# Drosophila melanogaster Small ribosomal subunit protein uS10 (RpS20)

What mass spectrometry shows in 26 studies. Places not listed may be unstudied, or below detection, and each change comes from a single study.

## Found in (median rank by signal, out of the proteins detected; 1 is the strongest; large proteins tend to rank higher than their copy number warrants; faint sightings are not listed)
• prepupa: no. 59 of 6900 (1 study)
• testis: no. 220 of 5700 (1 study)
• head: no. 340 of 4600 (4 studies, 160 to 600)
• male accessory gland: no. 200 of 1500 (1 study)
• whole body: no. 340 of 3100 (3 studies, 180 to 530)
• larva: no. 460 of 5100 (2 studies, 29 to 890)
• S2R+ cells: no. 500 of 4200 (1 study)
• flight muscle: no. 360 of 2200 (1 study)
• S2 cells (Drosophila melanogaster with Cricket paralysis virus): no. 320 of 1400 (1 study)
• S2 cells: no. 320 of 1400 (1 study)
• female reproductive tract: no. 420 of 1700 (1 study)
• midgut: no. 690 of 1900 (2 studies, 640 to 730)
• preblastoderm embryo extract: no. 1000 of 2500 (1 study)
• embryo: no. 930 of 1600 (1 study)

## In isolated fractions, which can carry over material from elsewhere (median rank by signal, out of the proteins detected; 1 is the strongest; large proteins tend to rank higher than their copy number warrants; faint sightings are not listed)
• embryo, nucleus: no. 58 of 3600 (1 study)
• S2 cells, lipid droplets: no. 130 of 4100 (1 study)
• ovarian somatic cells, chromatin: no. 76 of 690 (1 study)
• L2-4 cells, membranes: no. 190 of 3900 (1 study)
• Kc167 cells, nucleus: no. 220 of 3600 (1 study)
• L2-4 cells, soluble nuclear extract: no. 230 of 3800 (1 study)
• L2-4 cells, cytoplasm: no. 240 of 3300 (1 study)
• L2-4 cells, chromatin: no. 280 of 3400 (1 study)
• L2-4 cells, final pellet: no. 390 of 3300 (1 study)
• embryo, nuclear matrix: no. 360 of 1300 (1 study)
• brain, mitochondria: no. 510 of 2000 (1 study)

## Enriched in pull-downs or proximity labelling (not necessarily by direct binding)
• GFP-Aub pull-down in oskar mutant embryos vs GFP alone, in anti-GFP pull-downs from 0-2 h Drosophila melanogaster embryos expressing cytoplasmic GFP: 2.4x (n=4)
• poly(I:C) vs poly(C), in nucleic acid affinity pull-downs from lysates of Drosophila melanogaster S2 cells: 3.1x (n=4)